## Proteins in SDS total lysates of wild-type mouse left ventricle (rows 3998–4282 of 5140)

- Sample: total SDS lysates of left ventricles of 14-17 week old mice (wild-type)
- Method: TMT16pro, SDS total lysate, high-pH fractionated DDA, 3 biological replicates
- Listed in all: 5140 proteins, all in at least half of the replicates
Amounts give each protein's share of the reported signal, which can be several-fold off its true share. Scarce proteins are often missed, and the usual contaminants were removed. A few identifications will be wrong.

- Transmembrane protein 135 (Tmem135); 6.3 ppm
- Epsin-1 (Epn1); 6.3 ppm
- KH domain-containing, RNA-binding, signal transduction-associated protein 3 (Khdrbs3); 6.3 ppm
- Solute carrier family 12 member 2 (Slc12a2); 6.3 ppm
- RNA polymerase-associated protein LEO1 (Leo1); 6.3 ppm
- CCR4-NOT transcription complex subunit 11 (Cnot11); 6.3 ppm
- Retinoic acid receptor RXR-beta (Rxrb); 6.3 ppm
- Exosome complex component RRP46 (Exosc5); 6.3 ppm
- Spectrin beta chain (Sptbn2); 6.3 ppm
- non-specific serine/threonine protein kinase (Trp53rka); 6.3 ppm
- AP-1 complex subunit sigma-2 (Ap1s2); 6.3 ppm
- V-type proton ATPase 116 kDa subunit a 2 (Atp6v0a2); 6.3 ppm
- Adaptin ear-binding coat-associated protein 1 (Necap1); 6.3 ppm
- Rab proteins geranylgeranyltransferase component A 1 (Chm); 6.3 ppm
- Mitochondrial tRNA methylthiotransferase CDK5RAP1 (Cdk5rap1); 6.2 ppm
- Deoxyribose-phosphate aldolase (Dera); 6.2 ppm
- NAD(P)H-hydrate epimerase (Naxe); 6.2 ppm
- OTU domain-containing protein 7B (Otud7b); 6.2 ppm
- Partitioning defective 3 homolog (Pard3); 6.2 ppm
- Small ubiquitin-related modifier 1 (Sumo1); 6.2 ppm
- 72 kDa type IV collagenase (Mmp2); 6.2 ppm
- Nucleoporin NDC1 (Ndc1); 6.2 ppm
- Immunoglobulin kappa chain variable 8-27 (Igkv8-27); 6.2 ppm
- Elongator complex protein 6 (Elp6); 6.2 ppm
- Leucine-rich repeat neuronal protein 4 (Lrrn4); 6.2 ppm
- Peptide deformylase, mitochondrial (Pdf); 6.2 ppm
- Cilia- and flagella-associated protein 20 (Cfap20); 6.2 ppm
- Mothers against decapentaplegic homolog 2 (Smad2); 6.2 ppm
- Ral guanine nucleotide dissociation stimulator-like 2 (Rgl2); 6.1 ppm
- Protein FAM234B (Fam234b); 6.1 ppm
- Arylamine N-acetyltransferase 2 (Nat2); 6.1 ppm
- N-acetylmuramoyl-L-alanine amidase (Pglyrp2); 6.1 ppm
- Protein disulfide-isomerase A5 (Pdia5); 6.1 ppm
- Protein ARK2N (Ark2n); 6.1 ppm
- Cytochrome P450 2U1 (Cyp2u1); 6 ppm
- ADP-ribosylation factor-like protein 3 (Arl3); 6 ppm
- Nucleobindin-1 (Nucb1); 6 ppm
- FAST kinase domain-containing protein 5, mitochondrial (Fastkd5); 6 ppm
- Bromodomain-containing protein 4 (Brd4); 6 ppm
- Uridine phosphorylase 1 (Upp1); 6 ppm
- Glutaredoxin-1 (Glrx); 6 ppm
- DNA mismatch repair protein Msh2 (Msh2); 6 ppm
- Aldehyde dehydrogenase, dimeric NADP-preferring (Aldh3a1); 6 ppm
- Exportin-T (Xpot); 6 ppm
- Signal transducer and activator of transcription 5A (Stat5a); 6 ppm
- Large neutral amino acids transporter small subunit 3 (Slc43a1); 6 ppm
- Kinase (Itpkb); 6 ppm
- Netrin-1 (Ntn1); 5.9 ppm
- Peptide chain release factor 1, mitochondrial (Mtrf1); 5.9 ppm
- Swi5-dependent recombination DNA repair protein 1 homolog (Sfr1); 5.9 ppm
- Retinol dehydrogenase 13 (Rdh13); 5.9 ppm
- Testis-expressed protein 10 (Tex10); 5.9 ppm
- 3'-5' RNA helicase YTHDC2 (Ythdc2); 5.9 ppm
- Nucleolar complex protein 2 homolog (Noc2l); 5.9 ppm
- Rho GTPase-activating protein 26 (Arhgap26); 5.9 ppm
- Alpha-(1,6)-fucosyltransferase (Fut8); 5.9 ppm
- pre-mRNA 3' end processing protein WDR33 (Wdr33); 5.9 ppm
- Rho GTPase-activating protein 21 (Arhgap21); 5.9 ppm
- Reticulon-1 (Rtn1); 5.9 ppm
- tRNA N6-adenosine threonylcarbamoyltransferase, mitochondrial (Osgepl1); 5.9 ppm
- Phospholipid-transporting ATPase IF (Atp11b); 5.9 ppm
- Zinc fingers and homeoboxes protein 2 (Zhx2); 5.9 ppm
- BET1-like protein (Bet1l); 5.9 ppm
- Protein PRRC2B (Prrc2b); 5.9 ppm
- Bifunctional 3'-phosphoadenosine 5'-phosphosulfate synthase 1 (Papss1); 5.9 ppm
- Transcriptional enhancer factor TEF-1 (Tead1); 5.8 ppm
- COMM domain-containing protein 2 (Commd2); 5.8 ppm
- Sorting nexin-14 (Snx14); 5.8 ppm
- Dynein axonemal assembly factor 5 (Dnaaf5); 5.8 ppm
- Antiviral innate immune response effector IFIT1 (Ifit1); 5.8 ppm
- Ribosomal biogenesis protein LAS1L (Las1l); 5.8 ppm
- Protein GPR107 (Gpr107); 5.8 ppm
- CTTNBP2 N-terminal-like protein (Cttnbp2nl); 5.8 ppm
- Nuclear inhibitor of protein phosphatase 1 (Ppp1r8); 5.8 ppm
- [Pyruvate dehydrogenase [acetyl-transferring]]-phosphatase 2, mitochondrial (Pdp2); 5.8 ppm
- Protein arginine methyltransferase NDUFAF7, mitochondrial (Ndufaf7); 5.8 ppm
- THO complex subunit 1 (Thoc1); 5.8 ppm
- Tumor necrosis factor receptor type 1-associated DEATH domain protein (Tradd); 5.8 ppm
- Cytoplasmic polyadenylation element-binding protein 3 (Cpeb3); 5.8 ppm
- BolA-like protein 2 (Bola2); 5.8 ppm
- Guanine nucleotide-binding protein G(i) subunit alpha-3 (Gnai3); 5.8 ppm
- Plexin-D1 (Plxnd1); 5.8 ppm
- 3-alpha-hydroxysteroid dehydrogenase type 1 (Akr1c14); 5.7 ppm
- Peroxisomal targeting signal 2 receptor (Pex7); 5.7 ppm
- Protein PRRC2A (Prrc2a); 5.7 ppm
- Histone PARylation factor 1 (Hpf1); 5.7 ppm
- Anaphase-promoting complex subunit 2 (Anapc2); 5.7 ppm
- Neogenin (Neo1); 5.7 ppm
- Protein PAT1 homolog 1 (Patl1); 5.7 ppm
- GPI-anchor transamidase (Pigk); 5.7 ppm
- Sphingosine kinase 1 (Sphk1); 5.7 ppm
- Protein YIPF4 (Yipf4); 5.7 ppm
- Inositol 1,4,5-trisphosphate-gated calcium channel ITPR2 (Itpr2); 5.7 ppm
- Ubiquitin-conjugating enzyme E2 Q1 (Ube2q1); 5.7 ppm
- Complement component 1 Q subcomponent-binding protein, mitochondrial (C1qbp); 5.7 ppm
- Pyridoxal phosphate homeostasis protein (Plpbp); 5.7 ppm
- Protein EFR3 homolog B (Efr3b); 5.7 ppm
- Zinc finger CCCH domain-containing protein 11A (Zc3h11a); 5.7 ppm
- Coatomer subunit epsilon (Cope); 5.7 ppm
- Myosin-4 (Myh4); 5.7 ppm
- Asparagine synthetase [glutamine-hydrolyzing] (Asns); 5.6 ppm
- Cytoplasmic protein NCK2 (Nck2); 5.6 ppm
- Protein BUD31 homolog (Bud31); 5.6 ppm
- N(6)-adenosine-methyltransferase non-catalytic subunit METTL14 (Mettl14); 5.6 ppm
- PHD finger protein 11 (Phf11); 5.6 ppm
- Complement factor H-related 2 (Cfhr2); 5.6 ppm
- COMM domain-containing protein 5 (Commd5); 5.6 ppm
- Semaphorin-4B (Sema4b); 5.6 ppm
- Peptidyl-prolyl cis-trans isomerase C (Ppic); 5.6 ppm
- E3 ubiquitin-protein ligase RNF13 (Rnf13); 5.6 ppm
- Large ribosomal subunit protein P2 (Rplp2); 5.6 ppm
- Negative elongation factor B (Nelfb); 5.6 ppm
- Claudin-18 (Cldn18); 5.6 ppm
- Ragulator complex protein LAMTOR1 (Lamtor1); 5.6 ppm
- Mitochondrial inner membrane protein Mpv17 (Mpv17); 5.6 ppm
- Protein ABHD18 (Abhd18); 5.6 ppm
- Serine/threonine-protein phosphatase 2A 55 kDa regulatory subunit B delta isoform (Ppp2r2d); 5.6 ppm
- CCHC-type zinc finger nucleic acid binding protein (Cnbp); 5.6 ppm
- Ephrin type-B receptor 4 (Ephb4); 5.6 ppm
- Aquaporin-7 (Aqp7); 5.6 ppm
- Phospholysine phosphohistidine inorganic pyrophosphate phosphatase (Lhpp); 5.6 ppm
- Aromatic-L-amino-acid decarboxylase (Ddc); 5.5 ppm
- Protein preY, mitochondrial (Pyurf); 5.5 ppm
- FERM, ARHGEF and pleckstrin domain-containing protein 2 (Farp2); 5.5 ppm
- CAP-Gly domain-containing linker protein 2 (Clip2); 5.5 ppm
- Neurobeachin (Nbea); 5.5 ppm
- Mitochondrial import inner membrane translocase subunit Tim9 (Timm9); 5.5 ppm
- Calcium-transporting ATPase type 2C member 1 (Atp2c1); 5.5 ppm
- Terminal uridylyltransferase 7 (Tut7); 5.5 ppm
- N-alpha-acetyltransferase 30 (Naa30); 5.5 ppm
- N-chimaerin (Chn1); 5.5 ppm
- Stromal membrane-associated protein 1 (Smap1); 5.5 ppm
- Olfactomedin-like protein 3 (Olfml3); 5.5 ppm
- Major urinary protein 3 (Mup3); 5.5 ppm
- Retinal rod rhodopsin-sensitive cGMP 3',5'-cyclic phosphodiesterase subunit delta (Pde6d); 5.5 ppm
- Inhibitor of nuclear factor kappa-B kinase-interacting protein (Ikbip); 5.5 ppm
- Protein transport protein Sec61 subunit alpha isoform 1 (Sec61a1); 5.5 ppm
- Platelet-activating factor acetylhydrolase 2, cytoplasmic (Pafah2); 5.5 ppm
- Phosphatidylinositol-3,5-bisphosphate 3-phosphatase MTMR3 (Mtmr3); 5.4 ppm
- 7SK snRNA methylphosphate capping enzyme (Mepce); 5.4 ppm
- BRISC and BRCA1-A complex member 2 (Babam2); 5.4 ppm
- Small ribosomal subunit protein mS25 (Mrps25); 5.4 ppm
- Ig lambda-1 chain C region (P01843); 5.4 ppm
- Charged multivesicular body protein 5 (Chmp5); 5.4 ppm
- Exosome complex component RRP43 (Exosc8); 5.4 ppm
- Tyrosine-protein phosphatase non-receptor type 3 (Ptpn3); 5.4 ppm
- F-box only protein 3 (Fbxo3); 5.4 ppm
- Histocompatibility 2, Q region locus 4 (H2-Q4); 5.4 ppm
- Integrin alpha-9 (Itga9); 5.4 ppm
- Consortin (Cnst); 5.4 ppm
- Syntaxin-2 (Stx2); 5.4 ppm
- Protein mono-ADP-ribosyltransferase PARP12 (Parp12); 5.4 ppm
- AT-rich interactive domain-containing protein 1A (Arid1a); 5.4 ppm
- CCR4-NOT transcription complex subunit 3 (Cnot3); 5.4 ppm
- Zinc finger CCCH-type antiviral protein 1 (Zc3hav1); 5.4 ppm
- p21-activated protein kinase-interacting protein 1 (Pak1ip1); 5.4 ppm
- ADP-ribosylation factor-like protein 6-interacting protein 1 (Arl6ip1); 5.3 ppm
- Arginine-hydroxylase NDUFAF5, mitochondrial (Ndufaf5); 5.3 ppm
- Serine/threonine-protein phosphatase 2A catalytic subunit beta isoform (Ppp2cb); 5.3 ppm
- Protein NEDD1 (Nedd1); 5.3 ppm
- Mitochondrial import inner membrane translocase subunit Tim22 (Timm22); 5.3 ppm
- Sodium/potassium-transporting ATPase subunit alpha-4 (Atp1a4); 5.3 ppm
- Thrombospondin type-1 domain-containing protein 4 (Thsd4); 5.3 ppm
- Serine palmitoyltransferase 1 (Sptlc1); 5.3 ppm
- Expressed sequence AI182371 (AI182371); 5.3 ppm
- Coiled-coil domain-containing protein 186 (Ccdc186); 5.3 ppm
- Metalloproteinase inhibitor 2 (Timp2); 5.3 ppm
- Pre-mRNA-processing factor 39 (Prpf39); 5.3 ppm
- KICSTOR complex protein ITFG2 (Itfg2); 5.3 ppm
- Protein strawberry notch homolog 1 (Sbno1); 5.3 ppm
- Major urinary protein 20 (Mup20); 5.3 ppm
- Protein phosphatase 1 regulatory subunit (Ppp1r3d); 5.3 ppm
- Immunoglobulin kappa variable 6-15 (Igkv6-15); 5.3 ppm
- Multivesicular body subunit 12B (Mvb12b); 5.3 ppm
- Chemokine subfamily B Cys-X-Cys (Ppbp); 5.3 ppm
- Protein SCAI (Scai); 5.2 ppm
- Caspase-3 (Casp3); 5.2 ppm
- ABC-type organic anion transporter ABCA8B (Abca8b); 5.2 ppm
- Guanine nucleotide-binding protein G(i) subunit alpha-1 (Gnai1); 5.2 ppm
- DDB1- and CUL4-associated factor 1 (Dcaf1); 5.2 ppm
- Serine hydroxymethyltransferase, cytosolic (Shmt1); 5.2 ppm
- Mitochondrial ornithine transporter 1 (Slc25a15); 5.2 ppm
- Aminoacylase-1 (Acy1); 5.2 ppm
- EP1 (Lypd8l); 5.2 ppm
- Insulin-like growth factor-binding protein 7 (Igfbp7); 5.2 ppm
- Kelch-like protein 22 (Klhl22); 5.2 ppm
- Conserved oligomeric Golgi complex subunit 1 (Cog1); 5.2 ppm
- Hamartin (Tsc1); 5.2 ppm
- 5'-AMP-activated protein kinase subunit beta-2 (Prkab2); 5.2 ppm
- Ribosome quality control complex subunit TCF25 (Tcf25); 5.2 ppm
- U6 snRNA-associated Sm-like protein LSm6 (Lsm6); 5.2 ppm
- RNA helicase (Ddx19b); 5.2 ppm
- Large ribosomal subunit protein uL29 (Rpl35); 5.2 ppm
- DCN1-like protein 1 (Dcun1d1); 5.2 ppm
- Beta-1,4-glucuronyltransferase 1 (B4gat1); 5.1 ppm
- Exosome complex component CSL4 (Exosc1); 5.1 ppm
- Dynein light chain Tctex-type 3 (Dynlt3); 5.1 ppm
- Dehydrogenase/reductase SDR family member 13 (Dhrs13); 5.1 ppm
- Small ribosomal subunit protein mS38 (Aurkaip1); 5.1 ppm
- Protein farnesyltransferase subunit beta (Fntb); 5.1 ppm
- Protein-L-isoaspartate(D-aspartate) O-methyltransferase (Pcmt1); 5.1 ppm
- Ribosomal protein S6 kinase alpha-1 (Rps6ka1); 5.1 ppm
- L-fucose kinase (Fcsk); 5.1 ppm
- Disintegrin and metalloproteinase domain-containing protein 17 (Adam17); 5.1 ppm
- Ubiquitin-associated protein 2 (Ubap2); 5.1 ppm
- DnaJ homolog subfamily C member 25 (Dnajc25); 5.1 ppm
- NCK-interacting protein with SH3 domain (Nckipsd); 5.1 ppm
- Myotrophin (Mtpn); 5.1 ppm
- Pseudouridylate synthase 7 homolog (Pus7); 5.1 ppm
- Coagulation factor VII (F7); 5.1 ppm
- Secretion-regulating guanine nucleotide exchange factor (Sergef); 5.1 ppm
- Ras-related protein Rab-23 (Rab23); 5.1 ppm
- Arpin (Arpin); 5.1 ppm
- Monoacylglycerol lipase ABHD6 (Abhd6); 5.1 ppm
- Leucine-rich repeat protein SHOC-2 (Shoc2); 5.1 ppm
- Disks large-associated protein 4 (Dlgap4); 5 ppm
- Ceramide synthase 4 (Cers4); 5 ppm
- Ephrin-B3 (Efnb3); 5 ppm
- Anaphase-promoting complex subunit 5 (Anapc5); 5 ppm
- Tetraspanin-3 (Tspan3); 5 ppm
- Dematin (Dmtn); 5 ppm
- Immunoglobulin heavy variable 1-62-2 (Ighv1-62-2); 5 ppm
- Rho GTPase-activating protein 17 (Arhgap17); 5 ppm
- GPN-loop GTPase 1 (Gpn1); 5 ppm
- Syntenin-1 (Sdcbp); 5 ppm
- REST corepressor 1 (Rcor1); 5 ppm
- Zinc finger FYVE domain-containing protein 21 (Zfyve21); 5 ppm
- Cathelicidin antimicrobial peptide (Camp); 5 ppm
- Signal-induced proliferation-associated protein 1 (Sipa1); 5 ppm
- Membrane-associated phosphatidylinositol transfer protein 2 (Pitpnm2); 5 ppm
- RWD domain-containing protein 1 (Rwdd1); 5 ppm
- Protein wntless homolog (Wls); 5 ppm
- Secernin-1 (Scrn1); 5 ppm
- Glycosaminoglycan xylosylkinase (Fam20b); 5 ppm
- Uridine-cytidine kinase 1 (Uck1); 5 ppm
- Serpin B8 (Serpinb8); 5 ppm
- Ribosomal L1 domain-containing protein 1 (Rsl1d1); 5 ppm
- Flavin-containing monooxygenase 3 (Fmo3); 5 ppm
- BRCA2 and CDKN1A-interacting protein (Bccip); 5 ppm
- Charged multivesicular body protein 6 (Chmp6); 5 ppm
- Inactive phospholipase C-like protein 2 (Plcl2); 5 ppm
- Transcription termination factor 4, mitochondrial (Mterf4); 4.9 ppm
- RNA polymerase II-associated protein 1 (Rpap1); 4.9 ppm
- Connector enhancer of kinase suppressor of Ras 1 (Cnksr1); 4.9 ppm
- Phosphofurin acidic cluster sorting protein 2 (Pacs2); 4.9 ppm
- Guanine nucleotide-binding protein subunit alpha-12 (Gna12); 4.9 ppm
- Phytanoyl-CoA dioxygenase domain-containing protein 1 (Phyhd1); 4.9 ppm
- Transcobalamin-2 (Tcn2); 4.9 ppm
- PDZ and LIM domain protein 3 (Pdlim3); 4.9 ppm
- Uncharacterized protein C19orf47 homolog (Q8R3Y5); 4.9 ppm
- Cohesin subunit SA-1 (Stag1); 4.9 ppm
- Mitochondrial genome maintenance exonuclease 1 (Mgme1); 4.9 ppm
- Putative adenosylhomocysteinase 3 (Ahcyl2); 4.9 ppm
- Transmembrane protein 168 (Tmem168); 4.9 ppm
- Podocan (Podn); 4.9 ppm
- Factor VII-activating protease (Habp2); 4.8 ppm
- Syntaxin-binding protein 5 (Stxbp5); 4.8 ppm
- Pleckstrin homology domain-containing family F member 1 (Plekhf1); 4.8 ppm
- Signal transducer and activator of transcription 2 (Stat2); 4.8 ppm
- Sestrin-1 (Sesn1); 4.8 ppm
- DnaJ homolog subfamily C member 15 (Dnajc15); 4.8 ppm
- Sodium/hydrogen exchanger 6 (Slc9a6); 4.8 ppm
- Shootin-1 (Shtn1); 4.8 ppm
- Dimethyladenosine transferase 1, mitochondrial (Tfb1m); 4.8 ppm
- Tubulin-specific chaperone cofactor E-like protein (Tbcel); 4.8 ppm
- Interferon-induced, double-stranded RNA-activated protein kinase (Eif2ak2); 4.8 ppm
- RIKEN cDNA 2700097O09 gene (2700097O09Rik); 4.8 ppm
- Phosphoserine aminotransferase (Psat1); 4.8 ppm
- Disintegrin and metalloproteinase domain-containing protein 9 (Adam9); 4.8 ppm
- ATP-sensitive inward rectifier potassium channel 8 (Kcnj8); 4.8 ppm
- 5-phosphohydroxy-L-lysine phospho-lyase (Phykpl); 4.8 ppm
- COMM domain-containing protein 1 (Commd1); 4.8 ppm
- CCR4-NOT transcription complex subunit 4 (Cnot4); 4.8 ppm
- Protein NipSnap homolog 3B (Nipsnap3b); 4.8 ppm
- Transmembrane 9 superfamily member 4 (Tm9sf4); 4.7 ppm
- Pantothenate kinase 2, mitochondrial (Pank2); 4.7 ppm
- Zinc finger protein ubi-d4 (Dpf2); 4.7 ppm
- Trimeric intracellular cation channel type B (Tmem38b); 4.7 ppm
- Palmitoyltransferase ZDHHC17 (Zdhhc17); 4.7 ppm
- Serine/threonine-protein phosphatase 2A 56 kDa regulatory subunit beta isoform (Ppp2r5b); 4.7 ppm
- RCC1 and BTB domain-containing protein 2 (Rcbtb2); 4.7 ppm
- Serine/threonine-protein phosphatase 4 catalytic subunit (Ppp4c); 4.7 ppm
- RNA polymerase II subunit A C-terminal domain phosphatase SSU72 (Ssu72); 4.7 ppm
- AMP deaminase 2 (Ampd2); 4.7 ppm
- E3 ubiquitin-protein transferase MAEA (Maea); 4.7 ppm